**Bos taurus Phosphatidylinositol transfer protein beta isoform (PITPNB) [Q9TR36]**

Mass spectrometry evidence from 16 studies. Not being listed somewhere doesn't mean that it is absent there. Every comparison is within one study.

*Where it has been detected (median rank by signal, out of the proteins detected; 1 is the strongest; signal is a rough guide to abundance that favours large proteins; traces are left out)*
  submandibular gland [#360 of 3100 (1 study)]
  rumen epithelium [#380 of 3000 (1 study)]
  soft palate epithelial cells (Bos taurus with Foot-and-mouth disease virus) [#450 of 2400 (1 study)]
  myoblasts [#810 of 4800 (1 study)]
  MDBK cells [#740 of 3100 (1 study)]
  MDBK cells (Bos taurus with Caprine alphaherpesvirus 1) [#750 of 3100 (1 study)]
  testis [#1000 of 4400 (1 study)]
  blastocyst [#790 of 2300 (1 study)]
  arcuate nucleus [#1100 of 4300 (1 study)]
  peripheral blood lymphocytes [#770 of 1900 (1 study)]
  endometrial epithelial cells [#850 of 1700 (1 study)]
  corpus luteum [#860 of 1700 (1 study)]
  kidney [#1600 of 5200 (1 study)]
  anterior pituitary [#1400 of 3800 (1 study)]
  granulosa cells [#1600 of 4100 (1 study)]

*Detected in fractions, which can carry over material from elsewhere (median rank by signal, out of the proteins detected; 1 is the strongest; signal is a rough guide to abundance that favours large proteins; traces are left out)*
  uterine fluid, extracellular vesicles [#620 of 2100 (1 study)]

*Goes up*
  blastocyst vs 8-12 cell stage — pools of 4 in vivo-developed embryos from Holstein donor cows — 6.3× (n=4)